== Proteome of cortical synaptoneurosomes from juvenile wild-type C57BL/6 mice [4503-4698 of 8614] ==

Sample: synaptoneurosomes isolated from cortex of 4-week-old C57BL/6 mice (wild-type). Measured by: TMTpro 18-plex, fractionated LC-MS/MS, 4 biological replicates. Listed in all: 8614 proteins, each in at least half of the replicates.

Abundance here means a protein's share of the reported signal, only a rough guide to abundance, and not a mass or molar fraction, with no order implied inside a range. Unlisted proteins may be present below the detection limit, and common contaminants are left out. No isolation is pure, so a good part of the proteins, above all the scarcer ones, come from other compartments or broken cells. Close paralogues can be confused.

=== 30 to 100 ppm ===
{"symbol": "Aamp", "name": "Angio-associated migratory cell protein", "known location": ""}
{"symbol": "Ablim3", "name": "Actin-binding LIM protein 3", "known location": "cytoplasm"}
{"symbol": "Acbd5", "name": "Acyl-CoA-binding domain-containing protein 5", "known location": ""}
{"symbol": "Acp2", "name": "Lysosomal acid phosphatase", "known location": "lysosome"}
{"symbol": "Adam9", "name": "Disintegrin and metalloproteinase domain-containing protein 9", "known location": "cell membrane"}
{"symbol": "Ahnak2", "name": "AHNAK nucleoprotein 2", "known location": ""}
{"symbol": "Aif1", "name": "Allograft inflammatory factor 1", "known location": "cytoplasm and cytoskeleton"}
{"symbol": "Aktip", "name": "AKT-interacting protein", "known location": "cytoplasm and cell membrane"}
{"symbol": "Ankrd17", "name": "Ankyrin repeat domain-containing protein 17", "known location": "cytoplasm and nucleus"}
{"symbol": "Arl1", "name": "ADP-ribosylation factor-like protein 1", "known location": "Golgi and membrane"}
{"symbol": "Arl5a/Arl5b", "name": "ADP-ribosylation factor-like protein 5A", "known location": ""}
{"symbol": "Arrb2", "name": "Beta-arrestin-2", "known location": "cytoplasm and nucleus"}
{"symbol": "Atp11a", "name": "Phospholipid-transporting ATPase IH", "known location": "cell membrane and early endosome"}
{"symbol": "Atp9b", "name": "Probable phospholipid-transporting ATPase IIB", "known location": "Golgi"}
{"symbol": "Ccnyl1", "name": "Cyclin-Y-like protein 1", "known location": "cell membrane"}
{"symbol": "Cdc27", "name": "Cell division cycle protein 27 homolog", "known location": "nucleus and cytoplasm"}
{"symbol": "Cdc73", "name": "Parafibromin", "known location": "nucleus"}
{"symbol": "Cdk11b", "name": "Cyclin-dependent kinase 11B", "known location": ""}
{"symbol": "Cers1", "name": "Ceramide synthase 1", "known location": "endoplasmic reticulum"}
{"symbol": "Chmp6", "name": "Charged multivesicular body protein 6", "known location": "endomembrane system and endosome membrane"}
{"symbol": "Clic1", "name": "Chloride intracellular channel protein 1", "known location": "nucleus and cytoplasm"}
{"symbol": "Cnnm4", "name": "Metal transporter CNNM4", "known location": "cell membrane"}
{"symbol": "Cnot9", "name": "CCR4-NOT transcription complex subunit 9", "known location": "nucleus and cytoplasm"}
{"symbol": "Cog5", "name": "Conserved oligomeric Golgi complex subunit 5", "known location": "cytoplasm and cytosol"}
{"symbol": "Col4a2", "name": "Collagen alpha-2(IV) chain", "known location": "secreted and extracellular space"}
{"symbol": "Commd2", "name": "COMM domain-containing protein 2", "known location": "cytoplasm"}
{"symbol": "Commd5", "name": "COMM domain-containing protein 5", "known location": "nucleus and cytoplasm"}
{"symbol": "Coq10a", "name": "Coenzyme Q-binding protein COQ10 homolog B, mitochondrial", "known location": ""}
{"symbol": "Cox7a2l", "name": "Cytochrome c oxidase subunit 7A2-like, mitochondrial", "known location": "mitochondrion"}
{"symbol": "Cpped1", "name": "Serine/threonine-protein phosphatase CPPED1", "known location": "cytoplasm"}
{"symbol": "Cpsf2", "name": "Cleavage and polyadenylation specificity factor subunit 2", "known location": "nucleus"}
{"symbol": "Cpsf6", "name": "Cleavage and polyadenylation specificity factor subunit 6", "known location": "nucleus and nucleoplasm"}
{"symbol": "Crhbp", "name": "Corticotropin-releasing factor-binding protein", "known location": "secreted"}
{"symbol": "Csdc2", "name": "Cold shock domain-containing protein C2", "known location": "nucleus and cytoplasm"}
{"symbol": "Cyb5a", "name": "Cytochrome b5", "known location": "endoplasmic reticulum and microsome membrane"}
{"symbol": "Daglb", "name": "Diacylglycerol lipase-beta", "known location": "cell membrane"}
{"symbol": "Dcx", "name": "Neuronal migration protein doublecortin", "known location": "cytoplasm and cell projection"}
{"symbol": "Dhcr24", "name": "Delta(24)-sterol reductase", "known location": "endoplasmic reticulum and Golgi"}
{"symbol": "Dner", "name": "Delta and Notch-like epidermal growth factor-related receptor", "known location": "cell membrane"}
{"symbol": "Dpy30", "name": "Protein dpy-30 homolog", "known location": "nucleus and Golgi"}
{"symbol": "Dtx3", "name": "Probable E3 ubiquitin-protein ligase DTX3", "known location": "cytoplasm"}
{"symbol": "Eif2ak4", "name": "eIF-2-alpha kinase GCN2", "known location": "cytoplasm"}
{"symbol": "Eif2b2", "name": "Translation initiation factor eIF2B subunit beta", "known location": "cytoplasm and cytosol"}
{"symbol": "Eif6", "name": "Eukaryotic translation initiation factor 6", "known location": "cytoplasm and nucleus"}
{"symbol": "Entpd1", "name": "Ectonucleoside triphosphate diphosphohydrolase 1", "known location": "membrane and caveola"}
{"symbol": "Epb42", "name": "Protein 4.2", "known location": "cell membrane and cytoplasm"}
{"symbol": "Ethe1", "name": "Persulfide dioxygenase ETHE1, mitochondrial", "known location": "cytoplasm and nucleus"}
{"symbol": "Ewsr1", "name": "RNA-binding protein EWS", "known location": "nucleus and cytoplasm"}
{"symbol": "Fads2", "name": "Acyl-CoA 6-desaturase", "known location": "endoplasmic reticulum"}
{"symbol": "Fam163b", "name": "Protein FAM163B", "known location": "membrane"}
{"symbol": "Fbln5", "name": "Fibulin-5", "known location": "secreted and extracellular space"}
{"symbol": "Fbxo22", "name": "F-box only protein 22", "known location": "cytoplasm and myofibril"}
{"symbol": "Fbxw11/Btrc", "name": "F-box/WD repeat-containing protein 11", "known location": "cytoplasm and nucleus"}
{"symbol": "Fibcd1", "name": "Fibrinogen C domain-containing protein 1", "known location": "membrane"}
{"symbol": "Flywch1", "name": "FLYWCH-type zinc finger-containing protein 1", "known location": "nucleus and chromosome"}
{"symbol": "Fntb", "name": "Protein farnesyltransferase subunit beta", "known location": ""}
{"symbol": "Galns", "name": "N-acetylgalactosamine-6-sulfatase", "known location": "lysosome"}
{"symbol": "Galnt2", "name": "Polypeptide N-acetylgalactosaminyltransferase 2", "known location": "Golgi and secreted"}
{"symbol": "Gatm", "name": "Glycine amidinotransferase, mitochondrial", "known location": "mitochondrion"}
{"symbol": "Git2", "name": "ARF GTPase-activating protein GIT2", "known location": ""}
{"symbol": "Grin3a", "name": "Glutamate receptor ionotropic, NMDA 3A", "known location": "cell membrane and postsynaptic cell membrane"}
{"symbol": "Gtf3c2", "name": "General transcription factor 3C polypeptide 2", "known location": "nucleus"}
{"symbol": "Heph", "name": "Hephaestin", "known location": "basolateral cell membrane"}
{"symbol": "Hlcs", "name": "Biotin--protein ligase", "known location": "cytoplasm and mitochondrion"}
{"symbol": "Hspa14", "name": "Heat shock 70 kDa protein 14", "known location": "cytoplasm and cytosol"}
{"symbol": "Htatip2", "name": "Protein HTATIP2", "known location": "cytoplasm"}
{"symbol": "Iba57", "name": "Iron-sulfur cluster assembly factor IBA57, mitochondrial", "known location": "mitochondrion"}
{"symbol": "Il18", "name": "Interleukin-18", "known location": "cytoplasm and secreted"}
{"symbol": "Itga5", "name": "Integrin alpha-5", "known location": "cell membrane and cell junction"}
{"symbol": "Itih5", "name": "Inter-alpha-trypsin inhibitor heavy chain H5", "known location": "secreted"}
{"symbol": "Jam2", "name": "Junctional adhesion molecule B", "known location": "cell membrane and cell junction"}
{"symbol": "Kank2", "name": "KN motif and ankyrin repeat domain-containing protein 2", "known location": "cytoplasm and mitochondrion"}
{"symbol": "Kcnb2", "name": "Potassium voltage-gated channel subfamily B member 2", "known location": "cell membrane and perikaryon"}
{"symbol": "Kcnc2", "name": "Voltage-gated potassium channel KCNC2", "known location": "cell membrane and membrane"}
{"symbol": "Kcnj6", "name": "G protein-activated inward rectifier potassium channel 2", "known location": "membrane"}
{"symbol": "Krt8", "name": "Keratin, type II cytoskeletal 8", "known location": "cytoplasm and nucleus"}
{"symbol": "Larp4", "name": "La-related protein 4", "known location": "cytoplasm and stress granule"}
{"symbol": "Lclat1", "name": "Lysocardiolipin acyltransferase 1", "known location": "endoplasmic reticulum"}
{"symbol": "Lgalsl", "name": "Galectin-related protein", "known location": ""}
{"symbol": "Limk1", "name": "LIM domain kinase 1", "known location": "cytoplasm and nucleus"}
{"symbol": "Lims1", "name": "LIM and senescent cell antigen-like-containing domain protein 1", "known location": "cell junction and focal adhesion"}
{"symbol": "Lman2l", "name": "VIP36-like protein", "known location": "endoplasmic reticulum and Golgi"}
{"symbol": "Lrrc4c", "name": "Leucine-rich repeat-containing protein 4C", "known location": "postsynaptic cell membrane"}
{"symbol": "Lrrk2", "name": "Leucine-rich repeat serine/threonine-protein kinase 2", "known location": "cytoplasmic vesicle and perikaryon"}
{"symbol": "Luc7l", "name": "Putative RNA-binding protein Luc7-like 1", "known location": ""}
{"symbol": "Lysmd2", "name": "LysM and putative peptidoglycan-binding domain-containing protein 2", "known location": ""}
{"symbol": "Maged2", "name": "Melanoma-associated antigen D1", "known location": ""}
{"symbol": "Mapk9", "name": "Mitogen-activated protein kinase 9", "known location": "cytoplasm and nucleus"}
{"symbol": "Matk", "name": "Megakaryocyte-associated tyrosine-protein kinase", "known location": "cytoplasm and membrane"}
{"symbol": "Mau2", "name": "MAU2 chromatid cohesion factor homolog", "known location": "nucleus and nucleoplasm"}
{"symbol": "Mavs", "name": "Mitochondrial antiviral-signaling protein", "known location": "mitochondrion and peroxisome"}
{"symbol": "Mcm3ap", "name": "Germinal-center associated nuclear protein", "known location": "cytoplasm and nucleus"}
{"symbol": "Meaf6", "name": "Chromatin modification-related protein MEAF6", "known location": "nucleus and nucleolus"}
{"symbol": "Men1", "name": "Menin", "known location": "nucleus"}
{"symbol": "Metap1", "name": "Methionine aminopeptidase 1", "known location": "cytoplasm"}
{"symbol": "Morn4", "name": "MORN repeat-containing protein 4", "known location": "cytoplasm and cell projection"}
{"symbol": "Mrpl20", "name": "Large ribosomal subunit protein bL20m", "known location": "mitochondrion"}
{"symbol": "Mrpl44", "name": "Large ribosomal subunit protein mL44", "known location": "mitochondrion"}
{"symbol": "Mrps26", "name": "Small ribosomal subunit protein mS26", "known location": "mitochondrion"}
{"symbol": "mt-Nd2", "name": "NADH-ubiquinone oxidoreductase chain 2", "known location": "mitochondrion"}
{"symbol": "Mydgf", "name": "Myeloid-derived growth factor", "known location": "secreted and endoplasmic reticulum"}
{"symbol": "Myof", "name": "Myoferlin", "known location": "cell membrane and nucleus"}
{"symbol": "Ndufaf5", "name": "Arginine-hydroxylase NDUFAF5, mitochondrial", "known location": "mitochondrion"}
{"symbol": "Nfat5", "name": "Nuclear factor of activated T-cells 5", "known location": "nucleus and cytoplasm"}
{"symbol": "Nhsl1", "name": "NHS-like protein 1", "known location": ""}
{"symbol": "Nme1", "name": "Nucleoside diphosphate kinase A", "known location": "cytoplasm and nucleus"}
{"symbol": "Nrbf2", "name": "Nuclear receptor-binding factor 2", "known location": "nucleus and cytoplasm"}
{"symbol": "Pam16", "name": "Mitochondrial import inner membrane translocase subunit TIM16", "known location": "mitochondrion"}
{"symbol": "Pank2", "name": "Pantothenate kinase 2, mitochondrial", "known location": "cytoplasm and cytosol"}
{"symbol": "Pcnx3", "name": "Pecanex-like protein 3", "known location": "membrane"}
{"symbol": "Pcyt1b", "name": "Choline-phosphate cytidylyltransferase B", "known location": "endoplasmic reticulum and cytoplasm"}
{"symbol": "Pdcd4", "name": "Programmed cell death protein 4", "known location": "nucleus and cytoplasm"}
{"symbol": "Pkp2", "name": "Plakophilin-2", "known location": "nucleus and cell junction"}
{"symbol": "Ppig", "name": "Peptidyl-prolyl cis-trans isomerase G", "known location": "nucleus"}
{"symbol": "Ppp1r37", "name": "Protein phosphatase 1 regulatory subunit 37", "known location": ""}
{"symbol": "Ppp2r2b", "name": "Serine/threonine-protein phosphatase 2A 55 kDa regulatory subunit B beta isoform", "known location": "cytoplasm and cytoskeleton"}
{"symbol": "Prkab1", "name": "5'-AMP-activated protein kinase subunit beta-1", "known location": ""}
{"symbol": "Prr7", "name": "Proline-rich protein 7", "known location": "cell membrane and postsynaptic cell membrane"}
{"symbol": "Psme3ip1", "name": "PSME3-interacting protein", "known location": "nucleus"}
{"symbol": "Ptar1", "name": "Protein prenyltransferase alpha subunit repeat containing 1", "known location": ""}
{"symbol": "Pter", "name": "N-acetyltaurine hydrolase", "known location": "cytoplasm and cytosol"}
{"symbol": "Ptgs1", "name": "Prostaglandin G/H synthase 1", "known location": "microsome membrane and endoplasmic reticulum"}
{"symbol": "Rai14", "name": "Ankycorbin", "known location": "cytoplasm and cytoskeleton"}
{"symbol": "Rbm12", "name": "RNA-binding protein 12", "known location": "nucleus"}
{"symbol": "Rbm12b2/Rbm12b1", "name": "RNA-binding protein 12B-B", "known location": ""}
{"symbol": "Rbm22", "name": "Pre-mRNA-splicing factor RBM22", "known location": "nucleus and cytoplasm"}
{"symbol": "Rbm26", "name": "RNA-binding protein 26", "known location": ""}
{"symbol": "Rbm28", "name": "RNA-binding protein 28", "known location": "nucleus and nucleolus"}
{"symbol": "Rbm3", "name": "RNA-binding protein 3", "known location": "nucleus and cytoplasm"}
{"symbol": "Rbmx", "name": "RNA-binding motif protein, X chromosome", "known location": "nucleus"}
{"symbol": "Rcc1", "name": "Regulator of chromosome condensation", "known location": "nucleus and chromosome"}
{"symbol": "Rela", "name": "Transcription factor p65", "known location": "nucleus and cytoplasm"}
{"symbol": "Rgs10", "name": "Regulator of G-protein signaling 10", "known location": "cytoplasm and cytosol"}
{"symbol": "Rgs19", "name": "Regulator of G-protein signaling 19", "known location": "membrane"}
{"symbol": "Rimoc1", "name": "RAB7A-interacting MON1-CCZ1 complex subunit 1", "known location": "cytoplasm and cytosol"}
{"symbol": "Rims4", "name": "Regulating synaptic membrane exocytosis protein 4", "known location": "synapse"}
{"symbol": "Rit2", "name": "GTP-binding protein Rit2", "known location": "nucleus and cell membrane"}
{"symbol": "Rmnd5a", "name": "E3 ubiquitin-protein ligase RMND5A", "known location": "nucleus and nucleoplasm"}
{"symbol": "Rnd2", "name": "Rho-related GTP-binding protein RhoN", "known location": "cytoplasmic vesicle and secretory vesicle"}
{"symbol": "Rnf141", "name": "RING finger protein 141", "known location": "membrane"}
{"symbol": "Rpl19", "name": "Large ribosomal subunit protein eL19", "known location": "cytoplasm"}
{"symbol": "Rps14", "name": "Small ribosomal subunit protein uS11", "known location": "cytoplasm and nucleus"}
{"symbol": "Rspry1", "name": "RING finger and SPRY domain-containing protein 1", "known location": "secreted"}
{"symbol": "Rusf1", "name": "RUS family member 1", "known location": "membrane"}
{"symbol": "S100a1", "name": "Protein S100-A1", "known location": "cytoplasm and sarcoplasmic reticulum"}
{"symbol": "Samhd1", "name": "Deoxynucleoside triphosphate triphosphohydrolase SAMHD1", "known location": "nucleus and chromosome"}
{"symbol": "Sanbr", "name": "SANT and BTB domain regulator of class switch recombination", "known location": ""}
{"symbol": "Scn4b", "name": "Sodium channel regulatory subunit beta-4", "known location": "cell membrane"}
{"symbol": "Sec24a", "name": "Protein transport protein Sec24A", "known location": "cytoplasmic vesicle and copii-coated vesicle membrane"}
{"symbol": "Sec61b", "name": "Protein transport protein Sec61 subunit beta", "known location": "endoplasmic reticulum"}
{"symbol": "Selenom", "name": "Selenoprotein M", "known location": "cytoplasm and perinuclear region"}
{"symbol": "Serac1", "name": "Protein SERAC1", "known location": "mitochondrion and endoplasmic reticulum"}
{"symbol": "Serpina3b", "name": "Serine protease inhibitor A3B", "known location": "secreted"}
{"symbol": "Sez6l", "name": "Seizure 6-like protein", "known location": "cell membrane and endoplasmic reticulum"}
{"symbol": "Sgpp1", "name": "Sphingosine-1-phosphate phosphatase 1", "known location": "endoplasmic reticulum and cell membrane"}
{"symbol": "Shf", "name": "SH2 domain-containing adapter protein F", "known location": ""}
{"symbol": "Slc15a2", "name": "Solute carrier family 15 member 2", "known location": "apical cell membrane and cytoplasmic vesicle"}
{"symbol": "Slc18a2", "name": "Synaptic vesicular amine transporter", "known location": "cytoplasmic vesicle and secretory vesicle"}
{"symbol": "Slc22a17", "name": "Solute carrier family 22 member 17", "known location": "cell membrane and vacuole"}
{"symbol": "Slc7a10", "name": "Asc-type amino acid transporter 1", "known location": "cell membrane"}
{"symbol": "Slit3", "name": "Slit homolog 3 protein", "known location": "secreted"}
{"symbol": "Smc1b", "name": "Structural maintenance of chromosomes protein 1B", "known location": "nucleus and chromosome"}
{"symbol": "Smim12", "name": "Small integral membrane protein 12", "known location": "membrane"}
{"symbol": "Smpd1", "name": "Sphingomyelin phosphodiesterase", "known location": "lysosome and lipid droplet"}
{"symbol": "Snx18", "name": "Sorting nexin-18", "known location": "endomembrane system and endosome membrane"}
{"symbol": "Sorcs1", "name": "VPS10 domain-containing receptor SorCS1", "known location": "membrane"}
{"symbol": "Spata2l", "name": "Spermatogenesis-associated protein 2-like protein", "known location": ""}
{"symbol": "Spg21", "name": "Maspardin", "known location": "cytoplasm"}
{"symbol": "Stard7", "name": "StAR-related lipid transfer protein 7, mitochondrial", "known location": "mitochondrion"}
{"symbol": "Stmn4", "name": "Stathmin-4", "known location": "Golgi and cell projection"}
{"symbol": "Sytl2", "name": "Synaptotagmin-like protein 2", "known location": "melanosome membrane and cell membrane"}
{"symbol": "Szrd1", "name": "SUZ RNA-binding domain-containing", "known location": ""}
{"symbol": "Tefm", "name": "Transcription elongation factor, mitochondrial", "known location": "mitochondrion"}
{"symbol": "Thumpd1", "name": "THUMP domain-containing protein 1", "known location": ""}
{"symbol": "Tigar", "name": "Fructose-2,6-bisphosphatase TIGAR", "known location": "cytoplasm and nucleus"}
{"symbol": "Timm23", "name": "Mitochondrial import inner membrane translocase subunit Tim23", "known location": "mitochondrion"}
{"symbol": "Tm9sf4", "name": "Transmembrane 9 superfamily member 4", "known location": "membrane and Golgi"}
{"symbol": "Tmed4", "name": "Transmembrane emp24 domain-containing protein 4", "known location": "endoplasmic reticulum"}
{"symbol": "Tmem178a", "name": "Transmembrane protein 178A", "known location": "endoplasmic reticulum"}
{"symbol": "Tmem178b", "name": "Transmembrane protein 178B", "known location": ""}
{"symbol": "Tmem201", "name": "Transmembrane protein 201", "known location": "nucleus"}
{"symbol": "Tmem263", "name": "Transmembrane protein 263", "known location": "membrane"}
{"symbol": "Tmtc3", "name": "Protein O-mannosyl-transferase TMTC3", "known location": "membrane and endoplasmic reticulum"}
{"symbol": "Tor1a", "name": "Torsin-1A", "known location": "endoplasmic reticulum and nucleus"}
{"symbol": "Tpbg", "name": "Trophoblast glycoprotein", "known location": "cell membrane"}
{"symbol": "Ubac2", "name": "Ubiquitin-associated domain-containing protein 2", "known location": "endoplasmic reticulum"}
{"symbol": "Ubqln4", "name": "Ubiquilin-4", "known location": "nucleus and cytoplasm"}
{"symbol": "Ubxn7", "name": "UBX domain-containing protein 7", "known location": ""}
{"symbol": "Ufc1", "name": "Ubiquitin-fold modifier-conjugating enzyme 1", "known location": ""}
{"symbol": "Uqcc6", "name": "Ubiquinol-cytochrome c reductase complex assembly factor 6", "known location": "mitochondrion"}
{"symbol": "Usp54", "name": "Ubiquitin carboxyl-terminal hydrolase 54", "known location": ""}
{"symbol": "Vasp", "name": "Vasodilator-stimulated phosphoprotein", "known location": "cytoplasm and cytoskeleton"}
{"symbol": "Wdr82", "name": "WD repeat-containing protein 82", "known location": "nucleus and chromosome"}
{"symbol": "Yes1", "name": "Tyrosine-protein kinase Yes", "known location": "cell membrane and cytoplasm"}
{"symbol": "Zbtb8os", "name": "Protein archease", "known location": ""}
{"symbol": "Znf598", "name": "E3 ubiquitin-protein ligase ZNF598", "known location": "cytoplasm and cytosol"}